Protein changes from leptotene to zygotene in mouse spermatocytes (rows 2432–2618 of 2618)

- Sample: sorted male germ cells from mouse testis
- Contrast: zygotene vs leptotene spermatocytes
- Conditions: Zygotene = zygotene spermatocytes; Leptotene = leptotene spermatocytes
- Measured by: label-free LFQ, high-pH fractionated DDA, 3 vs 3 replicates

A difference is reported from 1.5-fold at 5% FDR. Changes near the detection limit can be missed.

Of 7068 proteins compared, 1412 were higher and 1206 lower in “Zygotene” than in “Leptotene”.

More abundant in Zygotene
- Oxsm, 3-oxoacyl-[acyl-carrier-protein] synthase, mitochondrial [Q9D404]  1.6x, 3/3 agree
- Slc2a3, Solute carrier family 2, facilitated glucose transporter member 3 [P32037]  1.6x, 3/3 agree
- Fahd1, Oxaloacetate tautomerase FAHD1, mitochondrial [Q8R0F8]  1.6x, 3/3 agree
- Pdcl, Phosducin-like protein [Q9DBX2]  1.6x, 3/3 agree
- Mtfr2, Mitochondrial fission regulator 2 [Q8VED8]  1.6x, 3/3 agree
- Ddx59, Probable ATP-dependent RNA helicase DDX59 [Q9DBN9]  1.6x, 3/3 agree
- Dcun1d1, DCN1-like protein 1 [Q9QZ73]  1.6x, 3/3 agree
- Uhrf2, E3 ubiquitin-protein ligase UHRF2 [Q7TMI3]  1.6x, 3/3 agree
- Ccdc14, Coiled-coil domain-containing protein 14 [Q8K2J4]  1.6x, 3/3 agree
- Depdc5, GATOR1 complex protein DEPDC5 [P61460]  1.6x, 3/3 agree
- Cds2, Phosphatidate cytidylyltransferase 2 [Q99L43]  1.6x, 3/3 agree
- Tpst1, Protein-tyrosine sulfotransferase 1 [O70281]  1.6x, 3/3 agree
- Spaca1, Sperm acrosome membrane-associated protein 1 [Q9DA48]  1.6x, 3/3 agree
- Lrch3, DISP complex protein LRCH3 [Q8BVU0]  1.6x, 3/3 agree
- Arpc1a, Actin-related protein 2/3 complex subunit 1A [Q9R0Q6]  1.6x, 3/3 agree
- Entpd5, Ectonucleoside triphosphate diphosphohydrolase 5 [Q9WUZ9]  1.6x, 3/3 agree
- Tmod3, Tropomodulin-3 [Q9JHJ0]  1.6x, 3/3 agree
- Slmap, Sarcolemmal membrane-associated protein [Q3URD3]  1.6x, 3/3 agree
- Spag9, C-Jun-amino-terminal kinase-interacting protein 4 [Q58A65]  1.6x, 3/3 agree
- Fdx2, Ferredoxin-2, mitochondrial [Q9CPW2]  1.6x, 3/3 agree
- Ptgr1, Prostaglandin reductase 1 [Q91YR9]  1.6x, 3/3 agree
- Atp5po, ATP synthase peripheral stalk subunit OSCP, mitochondrial [Q9DB20]  1.6x, 3/3 agree
- Micu1, Calcium uptake protein 1, mitochondrial [Q8VCX5]  1.6x, 3/3 agree
- Iba57, Iron-sulfur cluster assembly factor IBA57, mitochondrial [Q8CAK1]  1.6x, 3/3 agree
- Dnajc19, Mitochondrial import inner membrane translocase subunit TIM14 [Q9CQV7]  1.6x, 3/3 agree
- Lsm5, U6 snRNA-associated Sm-like protein LSm5 [P62322]  1.6x, 3/3 agree
- Slc25a14, Brain mitochondrial carrier protein 1 [Q9Z2B2]  1.6x, 3/3 agree
- Ptpn2, Tyrosine-protein phosphatase non-receptor type 2 [Q06180]  1.6x, 3/3 agree
- Rrbp1, Ribosome-binding protein 1 [Q99PL5]  1.6x, 3/3 agree
- Golph3, Golgi phosphoprotein 3 [Q9CRA5]  1.6x, 3/3 agree
- Tvp23b, Golgi apparatus membrane protein TVP23 homolog B [Q9D8T4]  1.6x, 3/3 agree
- P4hb, Protein disulfide-isomerase [P09103]  1.6x, 3/3 agree
- Stim1, Stromal interaction molecule 1 [P70302]  1.6x, 3/3 agree
- Ubqln2, Ubiquilin-2 [Q9QZM0]  1.6x, 3/3 agree
- Atp2c1, Calcium-transporting ATPase type 2C member 1 [Q80XR2]  1.6x, 3/3 agree
- Cenpp, Centromere protein P [Q9CZ92]  1.6x, 3/3 agree
- Arhgdia, Rho GDP-dissociation inhibitor 1 [Q99PT1]  1.6x, 3/3 agree
- Adck5, Uncharacterized aarF domain-containing protein kinase 5 [Q80V03]  1.6x, 3/3 agree
- Airim, AFG2-interacting ribosome maturation factor [Q499E6]  1.6x, 3/3 agree
- Fmo5, Flavin-containing monooxygenase 5 [P97872]  1.6x, 3/3 agree
- Slc30a9, Proton-coupled zinc antiporter SLC30A9, mitochondrial [Q5IRJ6]  1.6x, 3/3 agree
- Dnajc16, DnaJ homolog subfamily C member 16 [Q80TN4]  1.6x, 3/3 agree
- Prkrip1, PRKR-interacting protein 1 [Q9CWV6]  1.6x, 3/3 agree
- Tpt1, Translationally-controlled tumor protein [P63028]  1.6x, 3/3 agree
- Cenpn, Centromere protein N [Q9CZW2]  1.6x, 3/3 agree
- Ctc1, CST complex subunit CTC1 [Q5SUQ9]  1.6x, 3/3 agree
- Samm50, Sorting and assembly machinery component 50 homolog [Q8BGH2]  1.6x, 3/3 agree
- Maip1, m-AAA protease-interacting protein 1, mitochondrial [Q8BHE8]  1.6x, 3/3 agree
- Sltm, SAFB-like transcription modulator [Q8CH25]  1.6x, 3/3 agree
- Hadhb, Trifunctional enzyme subunit beta, mitochondrial [Q99JY0]  1.6x, 3/3 agree
- Dpm1, Dolichol-phosphate mannosyltransferase subunit 1 [O70152]  1.6x, 3/3 agree
- Znhit2, Zinc finger HIT domain-containing protein 2 [Q9QY66]  1.6x, 3/3 agree
- Agps, Alkyldihydroxyacetonephosphate synthase, peroxisomal [Q8C0I1]  1.6x, 3/3 agree
- Kat2a, Histone acetyltransferase KAT2A [Q9JHD2]  1.6x, 3/3 agree
- Ranbp9, Ran-binding protein 9 [P69566]  1.6x, 3/3 agree
- Dcakd, Dephospho-CoA kinase domain-containing protein [Q8BHC4]  1.6x, 3/3 agree
- Rabep1, Rab GTPase-binding effector protein 1 [O35551]  1.6x, 3/3 agree
- Sass6, Spindle assembly abnormal protein 6 homolog [Q80UK7]  1.6x, 3/3 agree
- Stk3, Serine/threonine-protein kinase 3 [Q9JI10]  1.6x, 3/3 agree
- Far1, Fatty acyl-CoA reductase 1 [Q922J9]  1.6x, 3/3 agree
- Arfgef2, Brefeldin A-inhibited guanine nucleotide-exchange protein 2 [A2A5R2]  1.6x, 3/3 agree
- Taf13, Transcription initiation factor TFIID subunit 13 [P61216]  1.6x, 3/3 agree
- Cyb5r1, NADH-cytochrome b5 reductase 1 [Q9DB73]  1.6x, 3/3 agree
- Lars2, Probable leucine--tRNA ligase, mitochondrial [Q8VDC0]  1.6x, 3/3 agree
- Abraxas1, BRCA1-A complex subunit Abraxas 1 [Q8BPZ8]  1.6x, 3/3 agree
- Mbtd1, MBT domain-containing protein 1 [Q6P5G3]  1.6x, 3/3 agree
- Grid2, Glutamate receptor ionotropic, delta-2 [Q61625]  1.6x, 3/3 agree
- Fignl1, Fidgetin-like protein 1 [Q8BPY9]  1.6x, 3/3 agree
- Tpgs2, Tubulin polyglutamylase complex subunit 2 [Q66JT5]  1.6x, 3/3 agree
- Itgb3bp, Centromere protein R [Q9CQ82]  1.6x, 3/3 agree
- Rad17, Cell cycle checkpoint protein RAD17 [Q6NXW6]  1.6x, 3/3 agree
- Atp6v0d1, V-type proton ATPase subunit d 1 [P51863]  1.6x, 3/3 agree
- Pex12, Peroxisome assembly protein 12 [Q8VC48]  1.6x, 3/3 agree
- Lemd2, LEM domain-containing protein 2 [Q6DVA0]  1.6x, 3/3 agree
- Seh1l, Nucleoporin SEH1 [Q8R2U0]  1.6x, 3/3 agree
- Mrpl9, Large ribosomal subunit protein bL9m [Q99N94]  1.6x, 3/3 agree
- Clcn7, H(+)/Cl(-) exchange transporter 7 [O70496]  1.6x, 3/3 agree
- Mecr, Enoyl-[acyl-carrier-protein] reductase, mitochondrial [Q9DCS3]  1.6x, 3/3 agree
- Trpc4ap, Short transient receptor potential channel 4-associated protein [Q9JLV2]  1.6x, 3/3 agree
- Clgn, Calmegin [P52194]  1.6x, 3/3 agree
- Wdr11, WD repeat-containing protein 11 [Q8K1X1]  1.6x, 3/3 agree
- Cfap300, Cilia- and flagella-associated protein 300 [Q8CC70]  1.6x, 3/3 agree
- Ndufa4, Cytochrome c oxidase subunit NDUFA4 [Q62425]  1.6x, 3/3 agree
- Nars2, Asparaginyl-tRNA synthetase [Q8BGV0]  1.6x, 3/3 agree
- Fth1, Ferritin heavy chain [P09528]  1.6x, 3/3 agree
- Rpn1, Dolichyl-diphosphooligosaccharide--protein glycosyltransferase subunit 1 [Q91YQ5]  1.6x, 3/3 agree
- Zdhhc3, Palmitoyltransferase ZDHHC3 [Q8R173]  1.6x, 3/3 agree
- Letm1, Mitochondrial proton/calcium exchanger protein [Q9Z2I0]  1.6x, 3/3 agree
- Atox1, Copper transport protein ATOX1 [O08997]  1.6x, 3/3 agree
- Hadha, Trifunctional enzyme subunit alpha, mitochondrial [Q8BMS1]  1.6x, 3/3 agree
- Ccdc134, Coiled-coil domain-containing protein 134 [Q8C7V8]  1.6x, 3/3 agree
- Naxd, ATP-dependent (S)-NAD(P)H-hydrate dehydratase [Q9CZ42]  1.6x, 3/3 agree
- Znf706, Zinc finger protein 706 [Q9D115]  1.6x, 3/3 agree
- Phf1, PHD finger protein 1 [Q9Z1B8]  1.6x, 3/3 agree
- Dhrs4, Dehydrogenase/reductase SDR family member 4 [Q99LB2]  1.6x, 3/3 agree
- Luzp1, Leucine zipper protein 1 [Q8R4U7]  1.6x, 3/3 agree
- Klhl7, Kelch-like protein 7 [Q8BUL5]  1.5x, 3/3 agree
- Ndufa10, NADH dehydrogenase [ubiquinone] 1 alpha subcomplex subunit 10, mitochondrial [Q99LC3]  1.5x, 3/3 agree
- Usp30, Ubiquitin carboxyl-terminal hydrolase 30 [Q3UN04]  1.5x, 3/3 agree
- Cdk5rap3, CDK5 regulatory subunit-associated protein 3 [Q99LM2]  1.5x, 3/3 agree
- Usp40, Ubiquitin carboxyl-terminal hydrolase 40 [Q8BWR4]  1.5x, 3/3 agree
- Eps15, Epidermal growth factor receptor substrate 15 [P42567]  1.5x, 3/3 agree
- Ints14, Integrator complex subunit 14 [Q8R3P6]  1.5x, 3/3 agree
- Abcb8, Mitochondrial potassium channel ATP-binding subunit [Q9CXJ4]  1.5x, 3/3 agree
- Adck1, AarF domain-containing protein kinase 1 [Q9D0L4]  1.5x, 3/3 agree
- TCAIM, T-cell activation inhibitor, mitochondrial [Q66JZ4]  1.5x, 3/3 agree
- Nipsnap3b, Protein NipSnap homolog 3B [Q9CQE1]  1.5x, 3/3 agree
- Gadd45gip1, Large ribosomal subunit protein mL64 [Q9CR59]  1.5x, 3/3 agree
- Znf24, Zinc finger protein 24 [Q91VN1]  1.5x, 3/3 agree
- Ccar1, Cell division cycle and apoptosis regulator protein 1 [Q8CH18]  1.5x, 3/3 agree
- Lig4, DNA ligase 4 [Q8BTF7]  1.5x, 3/3 agree
- Tspyl2, Testis-specific Y-encoded-like protein 2 [Q7TQI8]  1.5x, 3/3 agree
- Sumf2, Inactive C-alpha-formylglycine-generating enzyme 2 [Q8BPG6]  1.5x, 3/3 agree
- Slc38a10, Solute carrier family 38 member 10 [Q5I012]  1.5x, 3/3 agree
- Ipo5, Importin-5 [Q8BKC5]  1.5x, 3/3 agree
- Wbp4, WW domain-binding protein 4 [Q61048]  1.5x, 3/3 agree
- Senp1, Sentrin-specific protease 1 [P59110]  1.5x, 3/3 agree
- Cyb5b, Cytochrome b5 type B [Q9CQX2]  1.5x, 3/3 agree
- Fam162a, Protein FAM162A [Q9D6U8]  1.5x, 3/3 agree
- Armc10, Armadillo repeat-containing protein 10 [Q9D0L7]  1.5x, 3/3 agree
- Cdk7, Cyclin-dependent kinase 7 [Q03147]  1.5x, 3/3 agree
- Bcat2, Branched-chain-amino-acid aminotransferase, mitochondrial [O35855]  1.5x, 3/3 agree
- Lnpk, Endoplasmic reticulum junction formation protein lunapark [Q7TQ95]  1.5x, 3/3 agree
- Nedd1, Protein NEDD1 [P33215]  1.5x, 3/3 agree
- Gca, Grancalcin [Q8VC88]  1.5x, 3/3 agree
- Stk11ip, Serine/threonine-protein kinase 11-interacting protein [Q3TAA7]  1.5x, 3/3 agree
- Ndufv3, NADH dehydrogenase [ubiquinone] flavoprotein 3, mitochondrial [Q8BK30]  1.5x, 3/3 agree
- Ppp1r35, Protein phosphatase 1 regulatory subunit 35 [Q9D8C8]  1.5x, 3/3 agree
- Rpe, Ribulose-phosphate 3-epimerase [Q8VEE0]  1.5x, 3/3 agree
- Sec11a, Signal peptidase complex catalytic subunit SEC11A [Q9R0P6]  1.5x, 3/3 agree
- Atad1, Outer mitochondrial transmembrane helix translocase [Q9D5T0]  1.5x, 3/3 agree
- Supt16h, FACT complex subunit SPT16 [Q920B9]  1.5x, 3/3 agree
- Nceh1, Neutral cholesterol ester hydrolase 1 [Q8BLF1]  1.5x, 3/3 agree
- Ube2j2, Ubiquitin-conjugating enzyme E2 J2 [Q6P073]  1.5x, 3/3 agree
- Wnk2, Serine/threonine-protein kinase WNK2 [Q3UH66]  1.5x, 3/3 agree
- Preb, Guanine nucleotide-exchange factor SEC12 [Q9WUQ2]  1.5x, 3/3 agree
- Aftph, Aftiphilin [Q80WT5]  1.5x, 3/3 agree
- Ociad1, OCIA domain-containing protein 1 [Q9CRD0]  1.5x, 3/3 agree
- Mtbp, Mdm2-binding protein [Q8BJS8]  1.5x, 3/3 agree
- Fkbp2, Peptidyl-prolyl cis-trans isomerase FKBP2 [P45878]  1.5x, 3/3 agree
- Pusl1, tRNA pseudouridine synthase-like 1 [A2ADA5]  1.5x, 3/3 agree
- Pdpr, Pyruvate dehydrogenase phosphatase regulatory subunit, mitochondrial [Q7TSQ8]  1.5x, 3/3 agree
- Paip1, Polyadenylate-binding protein-interacting protein 1 [Q8VE62]  1.5x, 3/3 agree
- Mnd1, Meiotic nuclear division protein 1 homolog [Q8K396]  1.5x, 3/3 agree
- Cep63, Centrosomal protein of 63 kDa [Q3UPP8]  1.5x, 3/3 agree
- Mttp, Microsomal triglyceride transfer protein large subunit [O08601]  1.5x, 3/3 agree
- Tmem43, Transmembrane protein 43 [Q9DBS1]  1.5x, 3/3 agree
- Cwf19l2, CWF19-like protein 2 [Q8BG79]  1.5x, 3/3 agree
- Nucb2, Nucleobindin-2 [P81117]  1.5x, 3/3 agree
- Hikeshi, Protein Hikeshi [Q9DD02]  1.5x, 3/3 agree
- Caap1, Caspase activity and apoptosis inhibitor 1 [Q8VDY9]  1.5x, 3/3 agree
- Llph, Protein LLP homolog [Q9D945]  1.5x, 3/3 agree
- Rpl18a, Large ribosomal subunit protein eL20 [P62717]  1.5x, 3/3 agree
- Pnpla8, Calcium-independent phospholipase A2-gamma [Q8K1N1]  1.5x, 3/3 agree
- Bfar, Bifunctional apoptosis regulator [Q8R079]  1.5x, 3/3 agree
- Golga4, Golgin subfamily A member 4 [Q91VW5]  1.5x, 3/3 agree
- Rars2, Probable arginine--tRNA ligase, mitochondrial [Q3U186]  1.5x, 3/3 agree
- Arhgap26, Rho GTPase-activating protein 26 [Q6ZQ82]  1.5x, 3/3 agree
- Elmod2, ELMO domain-containing protein 2 [Q8BGF6]  1.5x, 3/3 agree
- Pdha1, Pyruvate dehydrogenase E1 component subunit alpha, somatic form, mitochondrial [P35486]  1.5x, 3/3 agree
- Mrgbp, MRG/MORF4L-binding protein [Q9DAT2]  1.5x, 3/3 agree
- Mrps27, Small ribosomal subunit protein mS27 [Q8BK72]  1.5x, 3/3 agree
- Dnajc11, DnaJ homolog subfamily C member 11 [Q5U458]  1.5x, 3/3 agree
- Asrgl1, Isoaspartyl peptidase/L-asparaginase [Q8C0M9]  1.5x, 3/3 agree
- Uqcrc2, Cytochrome b-c1 complex subunit 2, mitochondrial [Q9DB77]  1.5x, 3/3 agree
- Acot9/Acot10, Acyl-coenzyme A thioesterase 9, mitochondrial [Q9R0X4]  1.5x, 3/3 agree
- Tmcc1, Transmembrane and coiled-coil domains protein 1 [Q69ZZ6]  1.5x, 3/3 agree
- Nrde2, Nuclear exosome regulator NRDE2 [Q80XC6]  1.5x, 3/3 agree
- Cep44, Centrosomal protein of 44 kDa [Q5HZK1]  1.5x, 3/3 agree
- Nlrp12, NACHT, LRR and PYD domains-containing protein 12 [E9Q5R7]  1.5x, 2/2 agree
- Pisd, Phosphatidylserine decarboxylase proenzyme, mitochondrial [Q8BSF4]  1.5x, 3/3 agree
- Zcchc4, rRNA N(6)-adenosine-methyltransferase ZCCHC4 [Q8BKW4]  1.5x, 3/3 agree
- Phf14, PHD finger protein 14 [Q9D4H9]  1.5x, 3/3 agree
- Vapa, Vesicle-associated membrane protein-associated protein A [Q9WV55]  1.5x, 3/3 agree
- Stard3nl, STARD3 N-terminal-like protein [Q9DCI3]  1.5x, 3/3 agree
- Rab3gap1, Rab3 GTPase-activating protein catalytic subunit [Q80UJ7]  1.5x, 3/3 agree
- Kctd20, BTB/POZ domain-containing protein KCTD20 [Q8CDD8]  1.5x, 3/3 agree
- Tor1a, Torsin-1A [Q9ER39]  1.5x, 3/3 agree
- Yipf3, Protein YIPF3 [Q3UDR8]  1.5x, 3/3 agree
- Mrps22, Small ribosomal subunit protein mS22 [Q9CXW2]  1.5x, 3/3 agree
- Fxr2, RNA-binding protein FXR2 [Q9WVR4]  1.5x, 3/3 agree
- Lyrm4, LYR motif-containing protein 4 [Q8K215]  1.5x, 3/3 agree
- Srprb, Signal recognition particle receptor subunit beta [P47758]  1.5x, 3/3 agree
- Q8VCE4, Uncharacterized protein C9orf40 homolog  1.5x, 3/3 agree
- Ufsp2, Ufm1-specific protease 2 [Q99K23]  1.5x, 3/3 agree

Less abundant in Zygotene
- Man2b1, Lysosomal alpha-mannosidase [O09159]  1.5x, 3/3 agree
- Gmppa, Mannose-1-phosphate guanylyltransferase regulatory subunit alpha [Q922H4]  1.5x, 3/3 agree